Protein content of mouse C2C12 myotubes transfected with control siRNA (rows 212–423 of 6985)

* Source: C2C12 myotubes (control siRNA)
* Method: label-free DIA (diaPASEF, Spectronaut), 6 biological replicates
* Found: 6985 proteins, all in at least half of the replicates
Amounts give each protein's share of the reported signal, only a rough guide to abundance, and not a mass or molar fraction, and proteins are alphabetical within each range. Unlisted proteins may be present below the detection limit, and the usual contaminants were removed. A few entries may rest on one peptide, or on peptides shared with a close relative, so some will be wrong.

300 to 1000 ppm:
{"symbol": "Acaa1a", "description": "3-ketoacyl-CoA thiolase A, peroxisomal"}
{"symbol": "Acadm", "description": "Medium-chain specific acyl-CoA dehydrogenase, mitochondrial"}
{"symbol": "Acads", "description": "Short-chain specific acyl-CoA dehydrogenase, mitochondrial"}
{"symbol": "Acadvl", "description": "Very long-chain specific acyl-CoA dehydrogenase, mitochondrial"}
{"symbol": "Acat1", "description": "Acetyl-CoA acetyltransferase, mitochondrial"}
{"symbol": "Actn1", "description": "Alpha actinin 1a"}
{"symbol": "Actr3", "description": "Actin-related protein 3"}
{"symbol": "Ak1", "description": "Adenylate kinase isoenzyme 1"}
{"symbol": "Ak2", "description": "Adenylate kinase 2, mitochondrial"}
{"symbol": "Ak3", "description": "GTP:AMP phosphotransferase AK3, mitochondrial"}
{"symbol": "Akr1b1", "description": "Aldo-keto reductase family 1 member B1"}
{"symbol": "Aldh3b1", "description": "Aldehyde dehydrogenase family 3 member B1"}
{"symbol": "Anxa3", "description": "Annexin A3"}
{"symbol": "Anxa5", "description": "Annexin A5"}
{"symbol": "Ap2a1", "description": "AP-2 complex subunit alpha-1"}
{"symbol": "Arl8a", "description": "ADP-ribosylation factor-like protein 8A"}
{"symbol": "Atp1a1", "description": "Sodium/potassium-transporting ATPase subunit alpha-1"}
{"symbol": "Atp1a2", "description": "Sodium/potassium-transporting ATPase subunit alpha-2"}
{"symbol": "Atp2a3", "description": "Sarcoplasmic/endoplasmic reticulum calcium ATPase 3"}
{"symbol": "Atp5mk", "description": "ATP synthase F(0) complex subunit k, mitochondrial"}
{"symbol": "Atp6v0d1", "description": "V-type proton ATPase subunit d 1"}
{"symbol": "Calm1/Calm2/Calm3", "description": "Calmodulin-1"}
{"symbol": "Calu", "description": "Calumenin"}
{"symbol": "Capza1", "description": "F-actin-capping protein subunit alpha-1"}
{"symbol": "Capza2", "description": "F-actin-capping protein subunit alpha-2"}
{"symbol": "Casq1", "description": "Calsequestrin-1"}
{"symbol": "Cavin1", "description": "Caveolae-associated protein 1"}
{"symbol": "Cct3", "description": "T-complex protein 1 subunit gamma"}
{"symbol": "Cct8", "description": "T-complex protein 1 subunit theta"}
{"symbol": "Cd44", "description": "CD44 antigen"}
{"symbol": "Cd81", "description": "CD81 antigen"}
{"symbol": "Cfl2", "description": "Cofilin-2"}
{"symbol": "Ckap4", "description": "Cytoskeleton-associated protein 4"}
{"symbol": "Clptm1", "description": "Putative lipid scramblase CLPTM1"}
{"symbol": "Cltc", "description": "Clathrin heavy chain 1"}
{"symbol": "Cnpy2", "description": "Protein canopy homolog 2"}
{"symbol": "Cox4i1", "description": "Cytochrome c oxidase subunit 4 isoform 1, mitochondrial"}
{"symbol": "Cox5b", "description": "Cytochrome c oxidase subunit 5B, mitochondrial"}
{"symbol": "Cse1l", "description": "Exportin-2"}
{"symbol": "Ctnna1", "description": "Catenin alpha-1"}
{"symbol": "Ctnnd1", "description": "Catenin delta-1"}
{"symbol": "Ctsb", "description": "Cathepsin B"}
{"symbol": "Cyb5b", "description": "Cytochrome b5 type B"}
{"symbol": "Cyb5r1", "description": "NADH-cytochrome b5 reductase 1"}
{"symbol": "Cyc1", "description": "Cytochrome c1, heme protein, mitochondrial"}
{"symbol": "Cycs", "description": "Cytochrome c, somatic"}
{"symbol": "Dbi", "description": "Acyl-CoA-binding protein"}
{"symbol": "Dcakd", "description": "Dephospho-CoA kinase domain-containing protein"}
{"symbol": "Dclk1", "description": "Serine/threonine-protein kinase DCLK1"}
{"symbol": "Ddost", "description": "Dolichyl-diphosphooligosaccharide--protein glycosyltransferase 48 kDa subunit"}
{"symbol": "Ddx1", "description": "ATP-dependent RNA helicase DDX1"}
{"symbol": "Ddx3x", "description": "ATP-dependent RNA helicase DDX3X"}
{"symbol": "Dhx9", "description": "ATP-dependent RNA helicase A"}
{"symbol": "Dlst", "description": "Dihydrolipoyllysine-residue succinyltransferase component of 2-oxoglutarate dehydrogenase complex, mitochondrial"}
{"symbol": "Ebp", "description": "3-beta-hydroxysteroid-Delta(8),Delta(7)-isomerase"}
{"symbol": "Eci1", "description": "Enoyl-CoA delta isomerase 1, mitochondrial"}
{"symbol": "Eef1d", "description": "Elongation factor 1-delta"}
{"symbol": "Eef1g", "description": "Elongation factor 1-gamma"}
{"symbol": "Eif3c", "description": "Eukaryotic translation initiation factor 3 subunit C"}
{"symbol": "Eif4a2", "description": "Eukaryotic initiation factor 4A-II"}
{"symbol": "Elavl1", "description": "ELAV-like protein 1"}
{"symbol": "ENSEMBL:ENSBTAP00000024146", "description": "taurus) similar to alpha-2-macroglobulin isoform 1"}
{"symbol": "Epdr1", "description": "Mammalian ependymin-related protein 1"}
{"symbol": "Erh", "description": "Enhancer of rudimentary homolog"}
{"symbol": "Erp29", "description": "Endoplasmic reticulum resident protein 29"}
{"symbol": "Fau", "description": "Ubiquitin-like FUBI-ribosomal protein eS30 fusion protein"}
{"symbol": "Fech", "description": "Ferrochelatase, mitochondrial"}
{"symbol": "Fus", "description": "RNA-binding protein FUS"}
{"symbol": "Fxr1", "description": "RNA-binding protein FXR1"}
{"symbol": "G3bp1", "description": "Ras GTPase-activating protein-binding protein 1"}
{"symbol": "Glo1", "description": "Lactoylglutathione lyase"}
{"symbol": "Glud1", "description": "Glutamate dehydrogenase 1, mitochondrial"}
{"symbol": "Gm11214", "description": "Predicted gene 11214"}
{"symbol": "H1-4", "description": "Histone H1.4"}
{"symbol": "H2az1/H2az2", "description": "Histone H2A.Z"}
{"symbol": "Hadh", "description": "Hydroxyacyl-coenzyme A dehydrogenase, mitochondrial"}
{"symbol": "Hk1", "description": "Hexokinase-1"}
{"symbol": "Hk2", "description": "Hexokinase-2"}
{"symbol": "Hnrnpa3", "description": "Heterogeneous nuclear ribonucleoprotein A3"}
{"symbol": "Hnrnpab", "description": "Heterogeneous nuclear ribonucleoprotein A/B"}
{"symbol": "Hnrnpc", "description": "Heterogeneous nuclear ribonucleoproteins C1/C2"}
{"symbol": "Hnrnph2", "description": "Heterogeneous nuclear ribonucleoprotein H2"}
{"symbol": "Hnrnpl", "description": "Heterogeneous nuclear ribonucleoprotein L"}
{"symbol": "Hsd17b10", "description": "17beta-hydroxysteroid dehydrogenase type 10/short chain L-3-hydroxyacyl-CoA dehydrogenase"}
{"symbol": "Hsp90aa1", "description": "Heat shock protein HSP 90-alpha"}
{"symbol": "Hspa1b", "description": "Heat shock 70 kDa protein 1B"}
{"symbol": "Hyou1", "description": "Hypoxia up-regulated protein 1"}
{"symbol": "Immt", "description": "MICOS complex subunit Mic60"}
{"symbol": "Itgb1", "description": "Integrin beta-1"}
{"symbol": "Ivd", "description": "Isovaleryl-CoA dehydrogenase, mitochondrial"}
{"symbol": "Khsrp", "description": "Far upstream element-binding protein 2"}
{"symbol": "Klhl40", "description": "Kelch-like protein 40"}
{"symbol": "Lamp1", "description": "Lysosome-associated membrane glycoprotein 1"}
{"symbol": "Lap3", "description": "Cytosol aminopeptidase"}
{"symbol": "Lonp1", "description": "Lon protease homolog, mitochondrial"}
{"symbol": "Macf1", "description": "Microtubule-actin cross-linking factor 1"}
{"symbol": "Macroh2a1", "description": "Core histone macro-H2A.1"}
{"symbol": "Maoa", "description": "Amine oxidase [flavin-containing] A"}
{"symbol": "Mcu", "description": "Calcium uniporter protein, mitochondrial"}
{"symbol": "Msi2", "description": "RNA-binding protein Musashi homolog 2"}
{"symbol": "Mtch2", "description": "Mitochondrial carrier homolog 2"}
{"symbol": "Mtco2", "description": "Cytochrome c oxidase subunit 2"}
{"symbol": "Mtdh", "description": "Protein LYRIC"}
{"symbol": "Myh7b", "description": "Myosin-7B"}
{"symbol": "Myo18a", "description": "Unconventional myosin-XVIIIa"}
{"symbol": "Myo1c", "description": "Unconventional myosin-Ic"}
{"symbol": "Naca", "description": "Nascent polypeptide-associated complex subunit alpha, muscle-specific form"}
{"symbol": "Ndufa10", "description": "NADH dehydrogenase [ubiquinone] 1 alpha subcomplex subunit 10, mitochondrial"}
{"symbol": "Ndufa13", "description": "NADH dehydrogenase [ubiquinone] 1 alpha subcomplex subunit 13"}
{"symbol": "Ndufa2", "description": "NADH dehydrogenase [ubiquinone] 1 alpha subcomplex subunit 2"}
{"symbol": "Ndufa8", "description": "NADH dehydrogenase [ubiquinone] 1 alpha subcomplex subunit 8"}
{"symbol": "Ndufb10", "description": "NADH dehydrogenase [ubiquinone] 1 beta subcomplex subunit 10"}
{"symbol": "Ndufc2", "description": "NADH dehydrogenase [ubiquinone] 1 subunit C2"}
{"symbol": "Ndufs1", "description": "NADH-ubiquinone oxidoreductase 75 kDa subunit, mitochondrial"}
{"symbol": "Ndufs4", "description": "NADH dehydrogenase [ubiquinone] iron-sulfur protein 4, mitochondrial"}
{"symbol": "Ndufs7", "description": "NADH dehydrogenase [ubiquinone] iron-sulfur protein 7, mitochondrial"}
{"symbol": "Neb", "description": "Nebulin"}
{"symbol": "Nexn", "description": "Nexilin"}
{"symbol": "Nipsnap2", "description": "Glioblastoma amplified sequence"}
{"symbol": "Npm1", "description": "Nucleophosmin"}
{"symbol": "Ociad1", "description": "OCIA domain-containing protein 1"}
{"symbol": "P4ha1", "description": "Prolyl 4-hydroxylase subunit alpha-1"}
{"symbol": "Pabpc1", "description": "Polyadenylate-binding protein 1"}
{"symbol": "Pacsin2", "description": "Protein kinase C and casein kinase substrate in neurons protein 2"}
{"symbol": "Pacsin3", "description": "Protein kinase C and casein kinase II substrate protein 3"}
{"symbol": "Pbxip1", "description": "Pre-B-cell leukemia transcription factor-interacting protein 1"}
{"symbol": "Pcbp1", "description": "Poly(rC)-binding protein 1"}
{"symbol": "Pcx", "description": "Pyruvate carboxylase"}
{"symbol": "Pcyox1", "description": "Prenylcysteine oxidase 1"}
{"symbol": "Pdha1", "description": "Pyruvate dehydrogenase E1 component subunit alpha, somatic form, mitochondrial"}
{"symbol": "Pfn1", "description": "Profilin-1"}
{"symbol": "Pgam2", "description": "Phosphoglycerate mutase 2"}
{"symbol": "Pgk1", "description": "Phosphoglycerate kinase 1"}
{"symbol": "Pgm5", "description": "Phosphoglucomutase-like protein 5"}
{"symbol": "Phb2", "description": "Prohibitin-2"}
{"symbol": "Plbd2", "description": "Putative phospholipase B-like 2"}
{"symbol": "Plp2", "description": "Proteolipid protein 2"}
{"symbol": "Por", "description": "NADPH--cytochrome P450 reductase"}
{"symbol": "Prdx1", "description": "Peroxiredoxin-1"}
{"symbol": "Preb", "description": "Guanine nucleotide-exchange factor SEC12"}
{"symbol": "Psmc3", "description": "26S proteasome regulatory subunit 6A"}
{"symbol": "Ptbp1", "description": "Polypyrimidine tract-binding protein 1"}
{"symbol": "Ptgis", "description": "Prostacyclin synthase"}
{"symbol": "Ptms", "description": "Parathymosin"}
{"symbol": "Rab10", "description": "Ras-related protein Rab-10"}
{"symbol": "Rab11b", "description": "Ras-related protein Rab-11B"}
{"symbol": "Rab1b", "description": "Ras-related protein Rab-1B"}
{"symbol": "Rab7a", "description": "Ras-related protein Rab-7a"}
{"symbol": "Ran", "description": "GTP-binding nuclear protein Ran"}
{"symbol": "Rbmx", "description": "RNA-binding motif protein, X chromosome"}
{"symbol": "Rhoa", "description": "Transforming protein RhoA"}
{"symbol": "Rpl10a", "description": "Large ribosomal subunit protein uL1"}
{"symbol": "Rpl11", "description": "Large ribosomal subunit protein uL5"}
{"symbol": "Rpl17", "description": "Large ribosomal subunit protein uL22"}
{"symbol": "Rpl18a", "description": "Large ribosomal subunit protein eL20"}
{"symbol": "Rpl23", "description": "Large ribosomal subunit protein uL14"}
{"symbol": "Rpl23a", "description": "Large ribosomal subunit protein uL23"}
{"symbol": "Rpl27", "description": "Large ribosomal subunit protein eL27"}
{"symbol": "Rpl3", "description": "Large ribosomal subunit protein uL3"}
{"symbol": "Rpl36", "description": "Large ribosomal subunit protein eL36"}
{"symbol": "Rpl8", "description": "Large ribosomal subunit protein uL2"}
{"symbol": "Rplp1", "description": "Large ribosomal subunit protein P1"}
{"symbol": "Rpn1", "description": "Dolichyl-diphosphooligosaccharide--protein glycosyltransferase subunit 1"}
{"symbol": "Rpn2", "description": "Dolichyl-diphosphooligosaccharide--protein glycosyltransferase subunit 2"}
{"symbol": "Rps11", "description": "Small ribosomal subunit protein uS17"}
{"symbol": "Rps13", "description": "Small ribosomal subunit protein uS15"}
{"symbol": "Rps15a", "description": "Small ribosomal subunit protein uS8"}
{"symbol": "Rps21", "description": "Small ribosomal subunit protein eS21"}
{"symbol": "Rps23", "description": "Small ribosomal subunit protein uS12"}
{"symbol": "Rps27l", "description": "Small ribosomal subunit protein eS27-like"}
{"symbol": "Rps5", "description": "Small ribosomal subunit protein uS7"}
{"symbol": "Rps7", "description": "Small ribosomal subunit protein eS7"}
{"symbol": "Rps8", "description": "Small ribosomal subunit protein eS8"}
{"symbol": "S100a10", "description": "Protein S100-A10"}
{"symbol": "S100a13", "description": "Protein S100-A13"}
{"symbol": "Sar1a", "description": "GTP-binding protein SAR1a"}
{"symbol": "Sccpdh", "description": "Saccharopine dehydrogenase-like oxidoreductase"}
{"symbol": "Sdha", "description": "Succinate dehydrogenase [ubiquinone] flavoprotein subunit, mitochondrial"}
{"symbol": "Serpinb1a", "description": "Leukocyte elastase inhibitor A"}
{"symbol": "Slc25a11", "description": "Mitochondrial 2-oxoglutarate/malate carrier protein"}
{"symbol": "Slc25a12", "description": "Electrogenic aspartate/glutamate antiporter SLC25A12, mitochondrial"}
{"symbol": "Slc25a24", "description": "Mitochondrial adenyl nucleotide antiporter SLC25A24"}
{"symbol": "Slc3a2", "description": "Amino acid transporter heavy chain SLC3A2"}
{"symbol": "Snd1", "description": "Staphylococcal nuclease domain-containing protein 1"}
{"symbol": "Snu13", "description": "NHP2-like protein 1"}
{"symbol": "Sod1", "description": "Superoxide dismutase [Cu-Zn]"}
{"symbol": "Sorbs2", "description": "Sorbin and SH3 domain-containing protein 2"}
{"symbol": "Sparc", "description": "SPARC"}
{"symbol": "Sptbn1", "description": "Spectrin beta chain, non-erythrocytic 1"}
{"symbol": "Srsf7", "description": "Serine/arginine-rich splicing factor 7"}
{"symbol": "Suclg1", "description": "Succinate--CoA ligase [ADP/GDP-forming] subunit alpha, mitochondrial"}
{"symbol": "Syncrip", "description": "Heterogeneous nuclear ribonucleoprotein Q"}
{"symbol": "Synpo2l", "description": "Synaptopodin 2-like protein"}
{"symbol": "Tln1", "description": "Talin-1"}
{"symbol": "Tmed9", "description": "Transmembrane emp24 domain-containing protein 9"}
{"symbol": "Tmem43", "description": "Transmembrane protein 43"}
{"symbol": "Tnnt1", "description": "Troponin T, slow skeletal muscle"}
{"symbol": "Tnnt2", "description": "Troponin T, cardiac muscle"}
{"symbol": "Tnnt3", "description": "Troponin T, fast skeletal muscle"}
{"symbol": "Tpi1", "description": "Triosephosphate isomerase"}
{"symbol": "Tpt1", "description": "Translationally-controlled tumor protein"}
{"symbol": "Tubb5", "description": "Tubulin beta-5 chain"}
{"symbol": "Tufm", "description": "Elongation factor Tu, mitochondrial"}
{"symbol": "Txn", "description": "Thioredoxin"}
{"symbol": "Uba1", "description": "Ubiquitin-like modifier-activating enzyme 1"}
{"symbol": "Uqcrc2", "description": "Cytochrome b-c1 complex subunit 2, mitochondrial"}
{"symbol": "Vcl", "description": "Vinculin"}
{"symbol": "Vdac3", "description": "Non-selective voltage-gated ion channel VDAC3"}
{"symbol": "Xirp1", "description": "Xin actin-binding repeat-containing protein 1"}
{"symbol": "Ybx1", "description": "Y-box-binding protein 1"}
{"symbol": "Ywhae", "description": "14-3-3 protein epsilon"}
{"symbol": "Ywhag", "description": "14-3-3 protein gamma"}